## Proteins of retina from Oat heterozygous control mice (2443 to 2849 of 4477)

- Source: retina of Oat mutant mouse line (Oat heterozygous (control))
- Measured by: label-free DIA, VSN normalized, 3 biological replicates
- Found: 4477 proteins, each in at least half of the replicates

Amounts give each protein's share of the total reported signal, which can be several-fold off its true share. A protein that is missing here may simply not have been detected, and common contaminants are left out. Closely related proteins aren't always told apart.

gene_name	accession	protein_name	share (ppm)
Gmds	Q8K0C9	GDP-mannose 4,6 dehydratase	19
Trappc8	A0A286YCX6	Trafficking protein particle complex 8	19
Parva	Q9EPC1	Alpha-parvin	19
Gcat	O88986	2-amino-3-ketobutyrate coenzyme A ligase, mitochondrial	19
Tbcel	Q8C5W3	Tubulin-specific chaperone cofactor E-like protein	19
Wasl	Q91YD9	Actin nucleation-promoting factor WASL	19
Heatr5b	Q8C547	HEAT repeat-containing protein 5B	19
Smarcd1	Q61466	SWI/SNF-related matrix-associated actin-dependent regulator of chromatin subfamily D member 1	19
Supt16h	Q920B9	FACT complex subunit SPT16	19
Txlna	Q6PAM1	Alpha-taxilin	19
Wdfy1	E9Q4P1	WD repeat and FYVE domain-containing protein 1	19
Alg10b	Q3UGP8	Dol-P-Glc:Glc(2)Man(9)GlcNAc(2)-PP-Dol alpha-1,2-glucosyltransferase	19
Pacs2	Q3V3Q7	Phosphofurin acidic cluster sorting protein 2	19
Dgat1	Q9Z2A7	Diacylglycerol O-acyltransferase 1	19
Elac2	Q80Y81	Zinc phosphodiesterase ELAC protein 2	19
Slc18a3	O35304	Vesicular acetylcholine transporter	19
Gmppb	Q8BTZ7	Mannose-1-phosphate guanylyltransferase catalytic subunit beta	19
Fxyd6	Q9D164	FXYD domain-containing ion transport regulator 6	19
Ik	Q9Z1M8	Protein Red	19
Trappc2	Q9CQP2	Trafficking protein particle complex subunit 2	19
Cavin1	O54724	Caveolae-associated protein 1	19
Akr1b10	G5E895	Aldo-keto reductase family 1, member B10 (aldose reductase)	19
Plpbp	Q9Z2Y8	Pyridoxal phosphate homeostasis protein	19
Tm9sf4	Q8BH24	Transmembrane 9 superfamily member 4	19
Neo1	P97798	Neogenin	19
Arih2	Q9Z1K6	E3 ubiquitin-protein ligase ARIH2	19
Snapin	Q9Z266	SNARE-associated protein Snapin	19
Nutf2	P61971	Nuclear transport factor 2	19
Sh3bgrl	Q9JJU8	Adapter Sh3bgrl	19
Asap1	Q9QWY8	Arf-GAP with SH3 domain, ANK repeat and PH domain-containing protein 1	19
Ppih	Q9D868	Peptidyl-prolyl cis-trans isomerase H	19
Lrrc40	Q9CRC8	Leucine-rich repeat-containing protein 40	19
Ehd1	Q9WVK4	EH domain-containing protein 1	19
Ppp3cc	P48455	Serine/threonine-protein phosphatase 2B catalytic subunit gamma isoform	19
Dcun1d5	Q9CXV9	DCN1-like protein 5	19
Efr3a	Q8BG67	Protein EFR3 homolog A	19
Ndufaf1	Q9CWX2	Complex I intermediate-associated protein 30, mitochondrial	19
Rdh10	Q8VCH7	Retinol dehydrogenase 10	18
Rbm12	Q8R4X3	RNA-binding protein 12	18
Vrk1	Q80X41	Serine/threonine-protein kinase VRK1	18
Prrc2c	Q3TLH4	Protein PRRC2C	18
Scamp3	O35609	Secretory carrier-associated membrane protein 3	18
Cdk5rap3	Q99LM2	CDK5 regulatory subunit-associated protein 3	18
Cggbp1	Q8BHG9	CGG triplet repeat-binding protein 1	18
Ppip5k1	A2ARP1	Inositol hexakisphosphate and diphosphoinositol-pentakisphosphate kinase 1	18
Pdlim3	O70209	PDZ and LIM domain protein 3	18
Abca8a	Q8K442	ABC-type organic anion transporter ABCA8A	18
Gabrg2	P22723	Gamma-aminobutyric acid receptor subunit gamma-2	18
Scyl1	Q9EQC5	N-terminal kinase-like protein	18
Ndufab1	Q9CR21	Acyl carrier protein, mitochondrial	18
Als2	Q920R0	Alsin	18
Gucy1a2	F8VQK3	guanylate cyclase	18
Aamdc	Q8R0P4	Mth938 domain-containing protein	18
Syn3	Q8JZP2	Synapsin-3	18
Drg2	Q9QXB9	Developmentally-regulated GTP-binding protein 2	18
Sbf1	Q6ZPE2	Myotubularin-related protein 5	18
Tcof1	O08784	Treacle protein	18
Appl2	Q8K3G9	DCC-interacting protein 13-beta	18
Igbp1	Q61249	Immunoglobulin-binding protein 1	18
Ube2h	P62257	Ubiquitin-conjugating enzyme E2 H	18
Tial1	P70318	Nucleolysin TIAR	18
Mapk8ip3	Q9ESN9	C-Jun-amino-terminal kinase-interacting protein 3	18
Crlf3	Q9Z2L7	Cytokine receptor-like factor 3	18
Nelfcd	Q922L6	Negative elongation factor D	18
Nrxn2	E9Q7X7	Neurexin-2	18
Faf1	P54731	FAS-associated factor 1	18
Mid1	O70583	E3 ubiquitin-protein ligase Midline-1	18
Ipo4	Q8VI75	Importin-4	18
Mindy2	Q6PDI6	Ubiquitin carboxyl-terminal hydrolase MINDY-2	18
Slk	O54988	STE20-like serine/threonine-protein kinase	18
Llgl2	Q3TJ91	LLGL scribble cell polarity complex component 2	18
Psmf1	Q8BHL8	Proteasome inhibitor PI31 subunit	18
Slc4a1	P04919	Band 3 anion transport protein	18
Fam120c	Q8C3F2	Constitutive coactivator of PPAR-gamma-like protein 2	18
Plcb1	Q9Z1B3	1-phosphatidylinositol 4,5-bisphosphate phosphodiesterase beta-1	18
Pes1	Q9EQ61	Pescadillo homolog	18
Ptcd1	Q8C2E4	Pentatricopeptide repeat-containing protein 1, mitochondrial	18
Ctsb	P10605	Cathepsin B	18
Pmpcb	Q9CXT8	Mitochondrial-processing peptidase subunit beta	18
H1f10	Q80ZM5	H1 histone family, member X	18
Pdcd4	Q61823	Programmed cell death protein 4	18
Ankmy2	Q3TPE9	Ankyrin repeat and MYND domain-containing protein 2	18
Ube2z	Q3UE37	Ubiquitin-conjugating enzyme E2 Z	18
Nol4l	Q6DIB4	Nucleolar protein 4-like	18
Strn	O55106	Striatin	18
Rbbp7	Q60973	Histone-binding protein RBBP7	18
Rpap3	Q9D706	RNA polymerase II-associated protein 3	18
Stat3	P42227	Signal transducer and activator of transcription 3	18
Gpalpp1	Q69ZC8	GPALPP motifs-containing protein 1	18
Gmppa	Q922H4	Mannose-1-phosphate guanylyltransferase regulatory subunit alpha	18
Sec23b	Q9D662	Protein transport protein Sec23B	18
Hmgcs1	Q8JZK9	Hydroxymethylglutaryl-CoA synthase, cytoplasmic	18
Pds5a	Q6A026	Sister chromatid cohesion protein PDS5 homolog A	18
Sel1l	Q9Z2G6	Protein sel-1 homolog 1	18
Adck1	Q9D0L4	AarF domain-containing protein kinase 1	18
Icmt	Q9EQK7	Protein-S-isoprenylcysteine O-methyltransferase	17
Map2k2	Q63932	Dual specificity mitogen-activated protein kinase kinase 2	17
Bcr	Q6PAJ1	Breakpoint cluster region protein	17
Ociad1	Q9CRD0	OCIA domain-containing protein 1	17
Kpna4	O35343	Importin subunit alpha-3	17
Fga	E9PV24	Fibrinogen alpha chain	17
Nat14	Q8BVG8	Probable N-acetyltransferase 14	17
Fnta	Q61239	Protein farnesyltransferase/geranylgeranyltransferase type-1 subunit alpha	17
Setd7	Q8VHL1	Histone-lysine N-methyltransferase SETD7	17
Renbp	P82343	N-acylglucosamine 2-epimerase	17
Kif3b	Q61771	Kinesin-like protein KIF3B	17
Ctps2	P70303	CTP synthase 2	17
P4htm	Q8BG58	Transmembrane prolyl 4-hydroxylase	17
Trmt6	Q8CE96	tRNA (adenine(58)-N(1))-methyltransferase non-catalytic subunit TRM6	17
Hip1r	Q9JKY5	Huntingtin-interacting protein 1-related protein	17
Rnf14	Q9JI90	E3 ubiquitin-protein ligase RNF14	17
Rragb	Q6NTA4	Ras-related GTP-binding protein B	17
Bcas3	Q8CCN5	BCAS3 microtubule associated cell migration factor	17
Ces1c	P23953	Carboxylesterase 1C	17
Ccdc51	Q3URS9	Mitochondrial potassium channel	17
Hycc2	Q8C729	Hyccin 2	17
Mpc1	P63030	Mitochondrial pyruvate carrier 1	17
Aprt	P08030	Adenine phosphoribosyltransferase	17
Cox4i2	Q91W29	Cytochrome c oxidase subunit 4 isoform 2, mitochondrial	17
Mcrip1	Q3UGS4	Mapk-regulated corepressor-interacting protein 1	17
Inpp5a	Q7TNC9	Inositol polyphosphate-5-phosphatase A	17
Psph	Q99LS3	Phosphoserine phosphatase	17
Rp1l1	Q8CGM2	Retinitis pigmentosa 1-like 1 protein	17
Jup	Q02257	Junction plakoglobin	17
Dcxr	Q91X52	L-xylulose reductase	17
Mboat7	Q8CHK3	Membrane-bound acylglycerophosphatidylinositol O-acyltransferase MBOAT7	17
Ahi1	Q8K3E5	Jouberin	17
Mms19	Q9D071	MMS19 nucleotide excision repair protein homolog	17
Elmod1	Q3V1U8	ELMO domain-containing protein 1	17
Ei24	Q61070	Etoposide-induced protein 2.4	17
Eif2b4	Q61749	Translation initiation factor eIF2B subunit delta	17
Gfpt1	P47856	Glutamine--fructose-6-phosphate aminotransferase [isomerizing] 1	17
Fbxo7	Q3U7U3	F-box only protein 7	17
Stag2	O35638	Cohesin subunit SA-2	17
Sorcs2	Q9EPR5	VPS10 domain-containing receptor SorCS2	17
Pold2	O35654	DNA polymerase delta subunit 2	17
Pbrm1	Q8BSQ9	Protein polybromo-1	17
Nop16	Q9CPT5	Nucleolar protein 16	17
Sugp1	Q8CH02	SURP and G-patch domain-containing protein 1	17
Rhoa	Q9QUI0	Transforming protein RhoA	17
Man2a2	Q8BRK9	Alpha-mannosidase 2x	17
Folh1	O35409	Glutamate carboxypeptidase 2	17
Dmac2l	Q9CRA7	ATP synthase subunit s, mitochondrial	17
Cpe	Q00493	Carboxypeptidase E	17
Denr	Q9CQJ6	Density-regulated protein	17
Ago1	Q8CJG1	Protein argonaute-1	17
Atg7	Q9D906	Ubiquitin-like modifier-activating enzyme ATG7	17
Crb1	Q8VHS2	Protein crumbs homolog 1	17
Gcdh	Q60759	Glutaryl-CoA dehydrogenase, mitochondrial	17
Aars2	Q14CH7	Alanine--tRNA ligase, mitochondrial	17
Prp4k	Q61136	Serine/threonine-protein kinase PRP4 homolog	17
Fscn2	Q32M02	Fascin-2	17
Lactb	Q9EP89	Serine beta-lactamase-like protein LACTB, mitochondrial	17
Gabbr2	Q80T41	Gamma-aminobutyric acid type B receptor subunit 2	17
Tbcd	Q8BYA0	Tubulin-specific chaperone D	17
Snw1	Q9CSN1	SNW domain-containing protein 1	17
Tmod1	P49813	Tropomodulin-1	17
Dhx30	Q99PU8	ATP-dependent RNA helicase DHX30	17
Cryba1	P02525	Beta-crystallin A1	17
Ppp2r5c	Q60996	Serine/threonine-protein phosphatase 2A 56 kDa regulatory subunit gamma isoform	17
Lactbl1	S4R213	Lactamase, beta-like 1	17
Cpne3	Q8BT60	Copine-3	17
Epb41l5	Q8BGS1	Band 4.1-like protein 5	17
Maip1	Q8BHE8	m-AAA protease-interacting protein 1, mitochondrial	17
Bcap31	Q61335	B-cell receptor-associated protein 31	17
Abcf2	Q99LE6	ATP-binding cassette sub-family F member 2	17
Rbpms	Q9WVB0	RNA-binding protein with multiple splicing	17
Fam241b	Q9D882	Protein FAM241B	17
Ppp6c	Q9CQR6	Serine/threonine-protein phosphatase 6 catalytic subunit	17
Tomm7	Q9D173	Mitochondrial import receptor subunit TOM7 homolog	17
Gng12	Q9DAS9	Guanine nucleotide-binding protein G(I)/G(S)/G(O) subunit gamma-12	17
Nudt3	Q9JI46	Diphosphoinositol polyphosphate phosphohydrolase 1	16
Gba2	Q69ZF3	Non-lysosomal glucosylceramidase	16
Hpca	P84075	Neuron-specific calcium-binding protein hippocalcin	16
Vkorc1l1	Q6TEK5	Vitamin K epoxide reductase complex subunit 1-like protein 1	16
Igf1r	Q60751	Insulin-like growth factor 1 receptor	16
Llgl1	Q80Y17	Lethal(2) giant larvae protein homolog 1	16
Cmpk2	Q3U5Q7	UMP-CMP kinase 2, mitochondrial	16
Agfg1	Q8K2K6	Arf-GAP domain and FG repeat-containing protein 1	16
Col18a1	P39061	Collagen alpha-1(XVIII) chain	16
Entpd2	O55026	Ectonucleoside triphosphate diphosphohydrolase 2	16
Dbnl	Q62418	Drebrin-like protein	16
Fabp5	Q05816	Fatty acid-binding protein 5	16
Wasf3	Q8VHI6	Actin-binding protein WASF3	16
Mrps34	Q9JIK9	Small ribosomal subunit protein mS34	16
Hebp1	Q9R257	Heme-binding protein 1	16
Rab39b	Q8BHC1	Ras-related protein Rab-39B	16
Hpx	Q91X72	Hemopexin	16
Mrps5	Q99N87	Small ribosomal subunit protein uS5m	16
Clip1	Q922J3	CAP-Gly domain-containing linker protein 1	16
Glrx	Q9QUH0	Glutaredoxin-1	16
Ethe1	Q9DCM0	Persulfide dioxygenase ETHE1, mitochondrial	16
Lsm12	Q9D0R8	Protein LSM12	16
Eml1	Q05BC3	Echinoderm microtubule-associated protein-like 1	16
Coq8a	Q60936	Atypical kinase COQ8A, mitochondrial	16
Mtmr7	Q9Z2C9	Phosphatidylinositol-3-phosphate phosphatase MTMR7	16
Dnajc13	D4AFX7	DnaJ heat shock protein family (Hsp40) member C13	16
Arhgef7	Q9ES28	Rho guanine nucleotide exchange factor 7	16
Ube2j1	Q9JJZ4	Ubiquitin-conjugating enzyme E2 J1	16
Srsf6	Q3TWW8	Serine/arginine-rich splicing factor 6	16
Umps	P13439	Uridine 5'-monophosphate synthase	16
Mtap	Q9CQ65	S-methyl-5'-thioadenosine phosphorylase	16
Rbm15	Q0VBL3	RNA-binding protein 15	16
Elavl4	Q61701	ELAV-like protein 4	16
Ttyh3	Q6P5F7	Protein tweety homolog 3	16
Stx16	Q8BVI5	Syntaxin-16	16
Grip1	Q925T6	Glutamate receptor-interacting protein 1	16
Paxbp1	P58501	PAX3- and PAX7-binding protein 1	16
Pkp4	Q68FH0	Plakophilin-4	16
Hectd1	Q69ZR2	E3 ubiquitin-protein ligase HECTD1	16
Gpatch11	Q3UFS4	G patch domain-containing protein 11	16
Wdr54	Q9R0D8	WD repeat-containing protein 54	16
Tnpo3	Q6P2B1	Transportin-3	16
Zranb2	Q9R020	Zinc finger Ran-binding domain-containing protein 2	16
Camk2g	Q923T9	Calcium/calmodulin-dependent protein kinase type II subunit gamma	16
Zbtb8os	Q505B7	Protein archease	16
Tomm20	Q9DCC8	Mitochondrial import receptor subunit TOM20 homolog	16
Gpr179	E9PY61	G-protein coupled receptor 179	16
Syap1	Q9D5V6	Synapse-associated protein 1	16
Homer1	Q9Z2Y3	Homer protein homolog 1	16
Gatad2a	Q8CHY6	Transcriptional repressor p66 alpha	16
Prpf31	Q8CCF0	U4/U6 small nuclear ribonucleoprotein Prp31	16
Epb41l1	Q9Z2H5	Band 4.1-like protein 1	16
Stk39	Q9Z1W9	STE20/SPS1-related proline-alanine-rich protein kinase	16
Pcyox1l	Q8C7K6	Prenylcysteine oxidase 1-like	16
Slc6a17	Q8BJI1	Sodium-dependent neutral amino acid transporter SLC6A17	16
Custos	Q3UY34	Protein CUSTOS	16
Psme3ip1	Q91WE2	PSME3-interacting protein	16
Cyp51a1	Q8K0C4	Lanosterol 14-alpha demethylase	16
Rhob	P62746	Rho-related GTP-binding protein RhoB	16
Adgrl3	Q80TS3	Adhesion G protein-coupled receptor L3	16
Fam234a	Q8C0Z1	Protein FAM234A	16
Akap9	Q70FJ1	A-kinase anchor protein 9	16
Ndufs5	Q99LY9	NADH dehydrogenase [ubiquinone] iron-sulfur protein 5	16
Snrpc	Q62241	U1 small nuclear ribonucleoprotein C	16
Esyt2	Q3TZZ7	Extended synaptotagmin-2	16
Sec63	Q8VHE0	Translocation protein SEC63 homolog	16
Gstm2	P15626	Glutathione S-transferase Mu 2	16
Atl1	Q8BH66	Atlastin-1	16
Banf1	O54962	Barrier-to-autointegration factor	16
Plekha5	E9Q6H8	Pleckstrin homology domain-containing, family A member 5	16
Ppie	Q9QZH3	Peptidyl-prolyl cis-trans isomerase E	15
Rp1	P56716	Oxygen-regulated protein 1	15
Ipo11	Q8K2V6	Importin-11	15
Mlst8	Q9DCJ1	Target of rapamycin complex subunit LST8	15
Hdhd3	Q9CYW4	Haloacid dehalogenase-like hydrolase domain-containing protein 3	15
Cwc27	Q3TKY6	Spliceosome-associated protein CWC27 homolog	15
Gstm7	Q80W21	Glutathione S-transferase Mu 7	15
Gabpa	Q00422	GA-binding protein alpha chain	15
Nsdhl	Q9R1J0	Sterol-4-alpha-carboxylate 3-dehydrogenase, decarboxylating	15
Slc9a6	A1L3P4	Sodium/hydrogen exchanger 6	15
Dcaf11	Q91VU6	DDB1- and CUL4-associated factor 11	15
Csk	P41241	Tyrosine-protein kinase CSK	15
Smug1	Q6P5C5	Single-strand selective monofunctional uracil DNA glycosylase	15
Rgs7	O54829	Regulator of G-protein signaling 7	15
Supt6h	Q62383	Transcription elongation factor SPT6	15
Kras	P32883	GTPase KRas	15
Pvalb	P32848	Parvalbumin alpha	15
Timm13	P62075	Mitochondrial import inner membrane translocase subunit Tim13	15
Srek1	Q8BZX4	Splicing regulatory glutamine/lysine-rich protein 1	15
Atl2	Q6PA06	Atlastin-2	15
Kcnd3	Q9Z0V1	A-type voltage-gated potassium channel KCND3	15
Fnbp1	Q80TY0	Formin-binding protein 1	15
Lamp5	Q9D387	Lysosome-associated membrane glycoprotein 5	15
Inpp4b	Q6P1Y8	Type II inositol 3,4-bisphosphate 4-phosphatase	15
Vps53	Q8CCB4	Vacuolar protein sorting-associated protein 53 homolog	15
Rpa3	Q9CQ71	Replication protein A 14 kDa subunit	15
Rap1b	Q99JI6	Ras-related protein Rap-1b	15
Elp2	Q91WG4	Elongator complex protein 2	15
Coq9	Q8K1Z0	Ubiquinone biosynthesis protein COQ9, mitochondrial	15
Plcd1	Q8R3B1	1-phosphatidylinositol 4,5-bisphosphate phosphodiesterase delta-1	15
Myo5c	E9Q1F5	Myosin VC	15
Txn2	P97493	Thioredoxin, mitochondrial	15
Ubqln4	Q99NB8	Ubiquilin-4	15
Ppp1r21	Q3TDD9	Protein phosphatase 1 regulatory subunit 21	15
Cps1	Q8C196	Carbamoyl-phosphate synthase [ammonia], mitochondrial	15
Amfr	Q9R049	E3 ubiquitin-protein ligase AMFR	15
Aqr	Q8CFQ3	RNA helicase aquarius	15
Polr2e	Q80UW8	DNA-directed RNA polymerases I, II, and III subunit RPABC1	15
Cdk11b	P24788	Cyclin-dependent kinase 11B	15
Jam3	Q9D8B7	Junctional adhesion molecule C	15
Ctdp1	Q7TSG2	RNA polymerase II subunit A C-terminal domain phosphatase	15
Lyrm4	Q8K215	LYR motif-containing protein 4	15
Mbd2	Q9Z2E1	Methyl-CpG-binding domain protein 2	15
Eif2b5	Q8CHW4	Translation initiation factor eIF2B subunit epsilon	15
Dmtn	Q9WV69	Dematin	15
Synj2bp	Q9D6K5	Synaptojanin-2-binding protein	15
Eef1e1	Q9D1M4	Eukaryotic translation elongation factor 1 epsilon-1	15
Nvl	Q9DBY8	Nuclear valosin-containing protein-like	15
Gde1	Q9JL56	Glycerophosphodiester phosphodiesterase 1	15
Wtap	Q9ER69	Pre-mRNA-splicing regulator WTAP	15
Retreg2	Q6NS82	Reticulophagy regulator 2	15
Dhx36	Q8VHK9	ATP-dependent DNA/RNA helicase DHX36	15
Frmpd1	A2AKB4	FERM and PDZ domain-containing protein 1	15
Rps6ka4	Q9Z2B9	Ribosomal protein S6 kinase alpha-4	15
Ube3c	Q80U95	Ubiquitin-protein ligase E3C	15
Irgm1	Q60766	Immunity-related GTPase family M protein 1	15
Q80WR5	Q80WR5	UPF0688 protein C1orf174 homolog	15
Vamp4	O70480	Vesicle-associated membrane protein 4	15
Dctpp1	Q9QY93	dCTP pyrophosphatase 1	15
Entpd5	Q9WUZ9	Ectonucleoside triphosphate diphosphohydrolase 5	15
Shank1	D3YZU1	SH3 and multiple ankyrin repeat domains protein 1	15
Thoc5	Q8BKT7	THO complex subunit 5 homolog	14
Mvp	Q9EQK5	Major vault protein	14
Dnaja4	Q9JMC3	DnaJ homolog subfamily A member 4	14
Erap1	Q9EQH2	Endoplasmic reticulum aminopeptidase 1	14
Cenpv	Q9CXS4	Centromere protein V	14
Ocrl	Q6NVF0	Inositol polyphosphate 5-phosphatase OCRL	14
Ikbkb	O88351	Inhibitor of nuclear factor kappa-B kinase subunit beta	14
Map7d2	A2AG50	MAP7 domain-containing protein 2	14
Nop9	Q8BMC4	Nucleolar protein 9	14
Rusf1	Q91W34	RUS family member 1	14
Hdgfl2	Q3UMU9	Hepatoma-derived growth factor-related protein 2	14
Iws1	Q8C1D8	Protein IWS1 homolog	14
Chordc1	Q9D1P4	Cysteine and histidine-rich domain-containing protein 1	14
Zmpste24	Q80W54	CAAX prenyl protease 1 homolog	14
Cd200	O54901	OX-2 membrane glycoprotein	14
Dnajc8	Q6NZB0	DnaJ homolog subfamily C member 8	14
Adrm1	Q9JKV1	Proteasomal ubiquitin receptor ADRM1	14
Stk11ip	Q3TAA7	Serine/threonine-protein kinase 11-interacting protein	14
Pdlim4	P70271	PDZ and LIM domain protein 4	14
Abr	Q5SSL4	Active breakpoint cluster region-related protein	14
Plxna1	P70206	Plexin-A1	14
Fam32a	Q9CR80	Protein FAM32A	14
Golgb1	E9PVZ8	Golgi autoantigen, golgin subfamily b, macrogolgin 1	14
Cisd2	Q9CQB5	CDGSH iron-sulfur domain-containing protein 2	14
Tp53rkb	Q99PW4	EKC/KEOPS complex subunit Tp53rkb	14
Amdhd2	Q8JZV7	N-acetylglucosamine-6-phosphate deacetylase	14
Usp19	Q3UJD6	Ubiquitin carboxyl-terminal hydrolase 19	14
Slc25a44	Q8BGF9	Solute carrier family 25 member 44	14
Wdr12	Q9JJA4	Ribosome biogenesis protein WDR12	14
Ncs1	Q8BNY6	Neuronal calcium sensor 1	14
Sltm	Q8CH25	SAFB-like transcription modulator	14
Nup133	Q8R0G9	Nuclear pore complex protein Nup133	14
Tp53bp1	P70399	TP53-binding protein 1	14
Ndufa8	Q9DCJ5	NADH dehydrogenase [ubiquinone] 1 alpha subcomplex subunit 8	14
Glrb	P48168	Glycine receptor subunit beta	14
Eci2	Q9WUR2	Enoyl-CoA delta isomerase 2	14
Bcl2l2	P70345	Bcl-2-like protein 2	14
Cd44	P15379	CD44 antigen	14
Swi5	Q8K3D3	DNA repair protein SWI5 homolog	14
Hspa2	P17156	Heat shock-related 70 kDa protein 2	14
Ssu72	Q9CY97	RNA polymerase II subunit A C-terminal domain phosphatase SSU72	14
Agap1	Q8BXK8	Arf-GAP with GTPase, ANK repeat and PH domain-containing protein 1	14
C3	P01027	Complement C3	14
Tomm40l	Q9CZR3	Mitochondrial import receptor subunit TOM40B	14
Vps52	Q8C754	Vacuolar protein sorting-associated protein 52 homolog	14
Hspa14	Q99M31	Heat shock 70 kDa protein 14	14
Pax6	P63015	Paired box protein Pax-6	14
Agpat5	Q9D1E8	1-acyl-sn-glycerol-3-phosphate acyltransferase epsilon	14
Mettl16	Q9CQG2	RNA N(6)-adenosine-methyltransferase METTL16	14
Scaf8	Q6DID3	SR-related and CTD-associated factor 8	14
Wdr44	Q6NVE8	WD repeat-containing protein 44	14
Rit2	P70425	GTP-binding protein Rit2	14
Thoc1	Q8R3N6	THO complex subunit 1	14
Larp1	Q6ZQ58	La-related protein 1	14
Sorbs1	Q62417	Sorbin and SH3 domain-containing protein 1	14
Atcay	Q8BHE3	Caytaxin	14
Map1s	Q8C052	Microtubule-associated protein 1S	14
Rtn2	O70622	Reticulon-2	14
Cep170	Q6A065	Centrosomal protein of 170 kDa	14
Cntnap2	Q9CPW0	Contactin-associated protein-like 2	14
Lars2	Q8VDC0	Probable leucine--tRNA ligase, mitochondrial	14
Ttc1	Q91Z38	Tetratricopeptide repeat protein 1	14
Slc29a1	Q9JIM1	Equilibrative nucleoside transporter 1	14
Pak1	O88643	Serine/threonine-protein kinase PAK 1	14
Slc4a3	P16283	Anion exchange protein 3	14
Naa25	Q8BWZ3	N-alpha-acetyltransferase 25, NatB auxiliary subunit	14
Ttc39c	Q8VE09	Tetratricopeptide repeat protein 39C	14
Ttc7b	E9Q6P5	Tetratricopeptide repeat protein 7B	14
Rcor1	Q8CFE3	REST corepressor 1	14
Suclg2	Q9Z2I8	Succinate--CoA ligase [GDP-forming] subunit beta, mitochondrial	14
Kdm3b	Q6ZPY7	Lysine-specific demethylase 3B	14
Grm2	Q14BI2	Metabotropic glutamate receptor 2	14
Tle3	Q08122	Transducin-like enhancer protein 3	14
Stx1a	O35526	Syntaxin-1A	14
Gtf2e1	Q9D0D5	General transcription factor IIE subunit 1	14
Pip4k2a	O70172	Phosphatidylinositol 5-phosphate 4-kinase type-2 alpha	14
Eps15	P42567	Epidermal growth factor receptor substrate 15	14
Nefh	P19246	Neurofilament heavy polypeptide	14
Gnai1	B2RSH2	Guanine nucleotide-binding protein G(i) subunit alpha-1	14
Serpinb9	O08797	Leukocyte elastase inhibitor	14
Pepd	Q11136	Xaa-Pro dipeptidase	14
Gnl3l	Q6PGG6	Guanine nucleotide-binding protein-like 3-like protein	13
Sgpl1	Q8R0X7	Sphingosine-1-phosphate lyase 1	13
Rbbp6	P97868	E3 ubiquitin-protein ligase RBBP6	13
Tmem192	Q9CXT7	Transmembrane protein 192	13
Gpkow	Q56A08	G-patch domain and KOW motifs-containing protein	13
Slc25a1	Q8JZU2	Tricarboxylate transport protein, mitochondrial	13
Pex5	O09012	Peroxisomal targeting signal 1 receptor	13
Cox20	Q9D7J4	Cytochrome c oxidase assembly protein COX20, mitochondrial	13
Plekhb1	Q9QYE9	Pleckstrin homology domain-containing family B member 1	13
Dus3l	Q91XI1	tRNA-dihydrouridine(47) synthase [NAD(P)(+)]-like	13
Pak1ip1	Q9DCE5	p21-activated protein kinase-interacting protein 1	13
Sympk	Q80X82	Symplekin	13
Cav1	P49817	Caveolin-1	13
Rab4b	Q91ZR1	Ras-related protein Rab-4B	13
Cda	P56389	Cytidine deaminase	13
Eif5b	Q05D44	Eukaryotic translation initiation factor 5B	13
Tmod3	Q9JHJ0	Tropomodulin-3	13
Mrps14	Q9CR88	Small ribosomal subunit protein uS14m	13
Grk2	Q99MK8	Beta-adrenergic receptor kinase 1	13
Nasp	Q99MD9	Nuclear autoantigenic sperm protein	13
Cnot3	Q8K0V4	CCR4-NOT transcription complex subunit 3	13
Pawr	Q925B0	PRKC apoptosis WT1 regulator protein	13
Bcl2l1	Q64373	Bcl-2-like protein 1	13
Dap3	Q9ER88	Small ribosomal subunit protein mS29	13